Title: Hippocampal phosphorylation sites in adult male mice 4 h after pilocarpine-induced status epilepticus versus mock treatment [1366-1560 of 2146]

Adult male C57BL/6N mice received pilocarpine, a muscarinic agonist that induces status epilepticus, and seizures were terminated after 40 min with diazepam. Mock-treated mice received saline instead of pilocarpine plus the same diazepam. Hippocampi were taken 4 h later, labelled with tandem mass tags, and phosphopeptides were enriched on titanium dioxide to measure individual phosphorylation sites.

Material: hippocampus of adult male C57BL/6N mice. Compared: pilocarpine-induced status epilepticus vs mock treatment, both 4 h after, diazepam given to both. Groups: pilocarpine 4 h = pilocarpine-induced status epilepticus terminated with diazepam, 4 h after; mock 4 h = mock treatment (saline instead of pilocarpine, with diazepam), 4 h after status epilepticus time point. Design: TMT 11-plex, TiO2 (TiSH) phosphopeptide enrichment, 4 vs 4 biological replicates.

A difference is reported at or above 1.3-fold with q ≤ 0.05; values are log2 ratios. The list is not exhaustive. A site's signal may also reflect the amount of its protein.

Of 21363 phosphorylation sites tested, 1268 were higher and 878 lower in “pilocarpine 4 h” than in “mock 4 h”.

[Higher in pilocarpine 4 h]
symbol	site	accession	name	log2 fold change	replicates agreeing
Stard7	S129	Q8R1R3	StAR-related lipid transfer protein 7, mitochondrial	+0.6	4/4
Slc2a3	S471	P32037	Solute carrier family 2, facilitated glucose transporter member 3	+0.6	4/4
Irs2	S616	P81122	Insulin receptor substrate 2	+0.6	4/4
Phrf1	S731	A6H619	PHD and RING finger domain-containing protein 1	+0.6	4/4
Thrap3	S253	Q569Z6	Thyroid hormone receptor-associated protein 3	+0.6	4/4
Fhod1	S502	Q6P9Q4	FH1/FH2 domain-containing protein 1	+0.6	4/4
Rabl6	S658	Q5U3K5	Rab-like protein 6	+0.6	4/4
Eif5b	S571	Q05D44	Eukaryotic translation initiation factor 5B	+0.6	4/4
Smg1	S2945	Q8BKX6	Serine/threonine-protein kinase SMG1	+0.6	4/4
Rbm14	S618	Q8C2Q3	RNA-binding protein 14	+0.6	4/4
Sfpq	S618	Q8VIJ6	Splicing factor, proline- and glutamine-rich	+0.6	4/4
Iqsec3	T1098	Q3TES0	IQ motif and SEC7 domain-containing protein 3	+0.6	4/4
Arhgef11	S256	Q68FM7	Rho guanine nucleotide exchange factor 11	+0.6	4/4
Aff4	S831	Q9ESC8	AF4/FMR2 family member 4	+0.6	4/4
Akap13	S2462	E9Q394	A-kinase anchor protein 13	+0.6	4/4
Eif4b	S424	Q8BGD9	Eukaryotic translation initiation factor 4B	+0.6	4/4
Rapgefl1	S139	Q68EF8	Rap guanine nucleotide exchange factor-like 1	+0.6	4/4
Lmna	S22	P48678	Prelamin-A/C	+0.6	4/4
Shank3	S387	Q4ACU6	SH3 and multiple ankyrin repeat domains protein 3	+0.6	4/4
Map2	S28	P20357	Microtubule-associated protein 2	+0.6	4/4
Tsc22d4	S271	Q9EQN3	TSC22 domain family protein 4	+0.6	4/4
Slc16a7	S476	O70451	Monocarboxylate transporter 2	+0.6	4/4
Btbd9	T578	Q8C726	BTB/POZ domain-containing protein 9	+0.6	4/4
Hmgn3	S31	Q9DCB1	High mobility group nucleosome-binding domain-containing protein 3	+0.6	4/4
Tp53bp1	S1632	P70399	TP53-binding protein 1	+0.6	4/4
Ar	S630	P19091	Androgen receptor	+0.6	4/4
Cmas	S111	Q99KK2	N-acylneuraminate cytidylyltransferase	+0.6	4/4
Insig2	S8	Q91WG1	Insulin-induced gene protein	+0.6	4/4
Usp4	S7	P35123	Ubiquitin carboxyl-terminal hydrolase 4	+0.6	4/4
Otud4	S1000	B2RRE7	OTU domain-containing protein 4	+0.6	4/4
Synpo	S882	Q8CC35	Synaptopodin	+0.6	4/4
Ppp1r9a	T371	H3BJD6	Neurabin-1	+0.6	4/4
Dync1i2	S81	O88487	Cytoplasmic dynein 1 intermediate chain 2	+0.6	4/4
Arid5b	S526	Q8BM75	AT-rich interactive domain-containing protein 5B	+0.6	4/4
Ppp1r9a	S192	H3BJD6	Neurabin-1	+0.6	4/4
L1cam	S1166	P11627	Neural cell adhesion molecule L1	+0.6	4/4
Vezt	S667	Q3ZK22	Vezatin	+0.6	4/4
Eif4g1	S1231	Q6NZJ6	Eukaryotic translation initiation factor 4 gamma 1	+0.6	4/4
Arhgef5	S169	E9Q7D5	Rho guanine nucleotide exchange factor 5	+0.6	4/4
Fubp1	S136	Q91WJ8	Far upstream element-binding protein 1	+0.6	4/4
Carmil1	S1295	Q6EDY6	F-actin-uncapping protein LRRC16A	+0.6	4/4
Ppp1r18	S212	Q8BQ30	Phostensin	+0.6	4/4
Th	S31	P24529	Tyrosine 3-monooxygenase	+0.6	4/4
Cntnap1	S1384	O54991	Contactin-associated protein 1	+0.6	4/4
Hspb8	S87	Q9JK92	Heat shock protein beta-8	+0.6	4/4
Dpy19l4	S22	A2AJQ3	Probable C-mannosyltransferase DPY19L4	+0.6	4/4
Map1b	S1225	P14873	Microtubule-associated protein 1B	+0.6	4/4
Rfc1	S244	P35601	Replication factor C subunit 1	+0.6	4/4
Clmn	S724	Q8C5W0	Calmin	+0.6	4/4
Agap2	S923	Q3UHD9	Arf-GAP with GTPase, ANK repeat and PH domain-containing protein 2	+0.6	4/4
Srgap3	S759	Q812A2	SLIT-ROBO Rho GTPase-activating protein 3	+0.6	4/4
Cnksr2	S467	Q80YA9	Connector enhancer of kinase suppressor of ras 2	+0.6	4/4
Carmil1	S1294	Q6EDY6	F-actin-uncapping protein LRRC16A	+0.6	4/4
Cds2	S59	Q99L43	Phosphatidate cytidylyltransferase 2	+0.6	4/4
Gm27029	S305	A2A4P4	Alanyl-tRNA editing protein Aarsd1	+0.6	4/4
Cebpd	S191	Q00322	CCAAT/enhancer-binding protein delta	+0.6	4/4
Pea15	S90	Q62048	Astrocytic phosphoprotein PEA-15	+0.6	4/4
Ric1	S1370	Q69ZJ7	RAB6A-GEF complex partner protein 1	+0.6	4/4
Eif4b	S422	Q8BGD9	Eukaryotic translation initiation factor 4B	+0.6	4/4
Akt2	S34	Q60823	RAC-beta serine/threonine-protein kinase	+0.6	4/4
Camk2a	T310	P11798	Calcium/calmodulin-dependent protein kinase type II subunit alpha	+0.6	4/4
Depdc5	S525	P61460	GATOR1 complex protein DEPDC5	+0.6	4/4
Tmx2	S274	Q9D710	Thioredoxin-related transmembrane protein 2	+0.6	4/4
Uba1	S46	Q02053	Ubiquitin-like modifier-activating enzyme 1	+0.6	4/4
Ranbp2	S1830	Q9ERU9	E3 SUMO-protein ligase RanBP2	+0.6	4/4
Synm	S1087	Q70IV5	Synemin	+0.6	4/4
Sgip1	Y68	Q8VD37	SH3-containing GRB2-like protein 3-interacting protein 1	+0.6	4/4
Gas7	S97	Q60780	Growth arrest-specific protein 7	+0.6	4/4
Ppp1r9a	S294	H3BJD6	Neurabin-1	+0.5	4/4
Eea1	S1265	Q8BL66	Early endosome antigen 1	+0.5	4/4
Kalrn	S2208	A2CG49	Kalirin	+0.5	4/4
Dlgap2	S806	Q8BJ42	Disks large-associated protein 2	+0.5	4/4
Tomm34	S186	Q9CYG7	Mitochondrial import receptor subunit TOM34	+0.5	4/4
Zfyve27	S265	Q3TXX3	Protrudin	+0.5	4/4
Rangap1	S405	P46061	Ran GTPase-activating protein 1	+0.5	4/4
Synm	S1049	Q70IV5	Synemin	+0.5	4/4
Coro7	S459	Q9D2V7	Coronin-7	+0.5	4/4
Arhgap39	S247	P59281	Rho GTPase-activating protein 39	+0.5	4/4
Mybbp1a	S1253	Q7TPV4	Myb-binding protein 1A	+0.5	4/4
Map2	T20	P20357	Microtubule-associated protein 2	+0.5	4/4
Rapgef1	S337	A1L338	CRK SH3-binding GNRP	+0.5	4/4
Abl2	Y439	Q4JIM5	Non-specific protein-tyrosine kinase	+0.5	4/4
Eif4e	S209	P63073	Eukaryotic translation initiation factor 4E	+0.5	4/4
Myo9b	T1317	Q9QY06	Unconventional myosin-IXb	+0.5	4/4
Dynll1	S14	P63168	Dynein light chain 1, cytoplasmic	+0.5	4/4
Aldoc	S45	P05063	Fructose-bisphosphate aldolase C	+0.5	4/4
Camk2a	Y39	P11798	Calcium/calmodulin-dependent protein kinase type II subunit alpha	+0.5	4/4
Lrrc7	S889	Q80TE7	Leucine-rich repeat-containing protein 7	+0.5	4/4
Ddx20	S569	Q9JJY4	Probable ATP-dependent RNA helicase DDX20	+0.5	4/4
Slc26a2	S12	Q62273	Sulfate transporter	+0.5	4/4
Synm	S1043	Q70IV5	Synemin	+0.5	4/4
Prrc2c	S189	Q3TLH4	Protein PRRC2C	+0.5	4/4
Hmga1	T39	P17095	High mobility group protein HMG-I/HMG-Y	+0.5	4/4
Cope	S13	O89079	Coatomer subunit epsilon	+0.5	4/4
Ahcyl1	S2	Q80SW1	S-adenosylhomocysteine hydrolase-like protein 1	+0.5	4/4
Caskin1	S828	Q6P9K8	Caskin-1	+0.5	4/4
Dcun1d4	S71	Q8CCA0	DCN1-like protein	+0.5	4/4

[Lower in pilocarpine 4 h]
gene name	residue	protein id	description	log2 fold change	replicates agreeing
Rnf11	T63	Q9QYK7	RING finger protein 11	-0.4	4/4
Itpr1	S1588	P11881	Inositol 1,4,5-trisphosphate-gated calcium channel ITPR1	-0.4	4/4
Larp4	S642	Q8BWW4	La-related protein 4	-0.4	4/4
Prrc2b	S417	Q7TPM1	Protein PRRC2B	-0.4	4/4
Ccnt1	S498	Q9QWV9	Cyclin-T1	-0.4	4/4
Ppfia2	T237	Q8BSS9	Liprin-alpha-2	-0.4	4/4
Gprin2	S58	A0A2I3BRN2	G protein regulated inducer of neurite outgrowth 2	-0.4	4/4
Jph1	S490	Q9ET80	Junctophilin-1	-0.4	4/4
Grin2a	S929	P35436	Glutamate receptor ionotropic, NMDA 2A	-0.4	4/4
Map1a	T2605	Q9QYR6	Microtubule-associated protein 1A	-0.4	4/4
Atrx	S801	Q61687	Transcriptional regulator ATRX	-0.4	4/4
Twf1	S322	Q91YR1	Twinfilin-1	-0.4	4/4
Mtcl3	S749	Q6NZL0	Microtubule cross-linking factor 3	-0.4	4/4
Scg3	T401	P47867	Secretogranin-3	-0.4	4/4
Cacng8	S264	Q8VHW2	Voltage-dependent calcium channel gamma-8 subunit	-0.4	4/4
Dbr1	S491	Q923B1	Lariat debranching enzyme	-0.4	4/4
Srrm2	S1455	Q8BTI8	Serine/arginine repetitive matrix protein 2	-0.4	4/4
Epb4.1l1	S407	E9PV14	Band 4.1-like protein 1	-0.4	4/4
Sept3	S560	A0A571BE69	Neuronal-specific septin-3	-0.4	4/4
Psmd11	S14	Q8BG32	26S proteasome non-ATPase regulatory subunit 11	-0.4	4/4
Lppr4	S328	A0A0G2JGY9	Lipid phosphate phosphatase-related protein type 4	-0.4	4/4
Marcksl1	S22	P28667	MARCKS-related protein	-0.4	4/4
Hepacam	S301	Q640R3	Hepatic and glial cell adhesion molecule	-0.4	4/4
Adgrl3	S1522	Q80TS3	Latrophilin-3	-0.4	4/4
Ddhd2	S601	Q80Y98	Triacylglycerol hydrolase DDHD2	-0.4	4/4
Prkaca	T198	P05132	cAMP-dependent protein kinase catalytic subunit alpha	-0.4	4/4
Dock4	S1778	P59764	Dedicator of cytokinesis protein 4	-0.4	4/4
Wwc1	S939	Q5SXA9	Protein KIBRA	-0.4	4/4
Eif4g1	T1213	Q6NZJ6	Eukaryotic translation initiation factor 4 gamma 1	-0.4	4/4
Cacnb1	S26	Q8R3Z5	Voltage-dependent L-type calcium channel subunit beta-1	-0.4	4/4
Cbarp	S295	Q66L44	Voltage-dependent calcium channel beta subunit-associated regulatory protein	-0.4	4/4
Rybp	S99	Q8CCI5	RING1 and YY1-binding protein	-0.4	4/4
Ccdc85a	S216	Q5SP85	Coiled-coil domain-containing protein 85A	-0.4	4/4
Ppp1r9a	S910	H3BJD6	Neurabin-1	-0.4	4/4
Ccnt2	S537	Q7TQK0	Cyclin-T2	-0.4	4/4
Cep170	S983	Q6A065	Centrosomal protein of 170 kDa	-0.4	4/4
Trerf1	S490	Q8BXJ2	Transcriptional-regulating factor 1	-0.4	4/4
Vps50	S598	Q8CI71	Syndetin	-0.4	4/4
Mtf1	S304	Q07243	Metal regulatory transcription factor 1	-0.4	4/4
Cdc37l1	S88	Q9CZP7	Hsp90 co-chaperone Cdc37-like 1	-0.4	4/4
Setd1b	S977	Q8CFT2	Histone-lysine N-methyltransferase SETD1B	-0.4	4/4
Stmn3	S65	O70166	Stathmin-3	-0.4	4/4
Syp	T187	Q62277	Synaptophysin	-0.4	4/4
Palm	S116	Q9Z0P4	Paralemmin-1	-0.4	4/4
Atxn2	S653	O70305	Ataxin-2	-0.4	4/4
Iws1	T672	Q8C1D8	Protein IWS1 homolog	-0.4	4/4
Zfyve9	T476	A2A8R0	Zinc finger FYVE domain-containing protein	-0.4	4/4
Tcf4	S197	Q60722	Transcription factor 4	-0.4	4/4
Nherf1	S297	P70441	Na(+)/H(+) exchange regulatory cofactor NHE-RF1	-0.4	4/4
Cdk12	S331	Q14AX6	Cyclin-dependent kinase 12	-0.4	4/4
Srgap2	T203	Q91Z67	SLIT-ROBO Rho GTPase-activating protein 2	-0.4	4/4
Mink1	S537	Q9JM52	Misshapen-like kinase 1	-0.4	4/4
Mbd3	S56	Q9Z2D8	Methyl-CpG-binding domain protein 3	-0.4	4/4
Cmtr1	S52	Q9DBC3	Cap-specific mRNA (nucleoside-2'-O-)-methyltransferase 1	-0.4	4/4
Slc16a7	T219	O70451	Monocarboxylate transporter 2	-0.4	4/4
Ranbp2	S2113	Q9ERU9	E3 SUMO-protein ligase RanBP2	-0.4	4/4
Gphn	T286	Q8BUV3	Gephyrin	-0.4	4/4
Smurf1	S200	Q9CUN6	E3 ubiquitin-protein ligase SMURF1	-0.4	4/4
Unc13b	S1262	Q9Z1N9	Unc-13 homolog B	-0.4	4/4
Grin2a	S1059	P35436	Glutamate receptor ionotropic, NMDA 2A	-0.4	4/4
Tnrc6b	S1313	Q8BKI2	Trinucleotide repeat-containing gene 6B protein	-0.4	4/4
Cacna1e	S934	Q61290	Voltage-dependent R-type calcium channel subunit alpha-1E	-0.4	4/4
Ppm1g	S524	Q61074	Protein phosphatase 1G	-0.4	4/4
Csnk1a1	T321	Q8BK63	Casein kinase I isoform alpha	-0.4	4/4
Fam171a2	S785	A2A699	Protein FAM171A2	-0.4	4/4
Atxn2l	S407	Q7TQH0	Ataxin-2-like protein	-0.4	4/4
Cbarp	S478	Q66L44	Voltage-dependent calcium channel beta subunit-associated regulatory protein	-0.4	4/4
Dlgap4	T915	B1AZP2	Disks large-associated protein 4	-0.4	4/4
Grin2a	S1062	P35436	Glutamate receptor ionotropic, NMDA 2A	-0.4	4/4
Ptpra	S180	P18052	Receptor-type tyrosine-protein phosphatase	-0.4	4/4
Srrm2	T487	Q8BTI8	Serine/arginine repetitive matrix protein 2	-0.4	4/4
Prr12	S911	E9PYL2	Proline-rich protein 12	-0.4	4/4
Phf24	S347	Q80TL4	PHD finger protein 24	-0.4	4/4
Pak6	S256	Q3ULB5	Serine/threonine-protein kinase PAK 6	-0.4	4/4
Grin2a	S892	P35436	Glutamate receptor ionotropic, NMDA 2A	-0.4	4/4
Mobp	S150	Q9D2P8	Myelin-associated oligodendrocyte basic protein	-0.4	4/4
Phc3	S269	Q8CHP6	Polyhomeotic-like protein 3	-0.4	4/4
Ociad1	S193	Q9CRD0	OCIA domain-containing protein 1	-0.4	4/4
Kcnh7	S894	Q9ER47	Voltage-gated inwardly rectifying potassium channel KCNH7	-0.4	4/4
Ppp1r2	T117	Q9DCL8	Protein phosphatase inhibitor 2	-0.4	4/4
Rrp1	S439	P56183	Ribosomal RNA processing protein 1 homolog A	-0.4	4/4
Abl1	S878	P00520	Tyrosine-protein kinase ABL1	-0.4	4/4
Zc3h13	S1256	E9Q784	Zinc finger CCCH domain-containing protein 13	-0.4	4/4
Adgrl3	S1226	Q80TS3	Latrophilin-3	-0.4	4/4
Habp4	S74	Q9JKS5	Intracellular hyaluronan-binding protein 4	-0.4	4/4
Ppp1r2	S123	Q9DCL8	Protein phosphatase inhibitor 2	-0.4	4/4
Ppp1r14c	S33	Q8R4S0	Protein phosphatase 1 regulatory subunit 14C	-0.4	4/4
Syn3	S490	Q8JZP2	Synapsin-3	-0.4	4/4
Kif3c	S768	O35066	Kinesin-like protein KIF3C	-0.4	4/4
Clip2	S53	Q9Z0H8	CAP-Gly domain-containing linker protein 2	-0.4	4/4
Ppp1r12b	T31	Q8BG95	Protein phosphatase 1 regulatory subunit 12B	-0.4	4/4
Adgrb1	S1257	Q3UHD1	Adhesion G protein-coupled receptor B1	-0.4	4/4
Tut7	S705	Q5BLK4	Terminal uridylyltransferase 7	-0.4	4/4
Pja1	S341	O55176	E3 ubiquitin-protein ligase Praja-1	-0.4	4/4
Camsap1	S1361	A2AHC3	Calmodulin-regulated spectrin-associated protein 1	-0.4	4/4
Gprin1	S468	Q3UNH4	G protein-regulated inducer of neurite outgrowth 1	-0.4	4/4
Tagln3	S163	Q9R1Q8	Transgelin-3	-0.4	4/4
Prkce	S316	P16054	Protein kinase C epsilon type	-0.4	4/4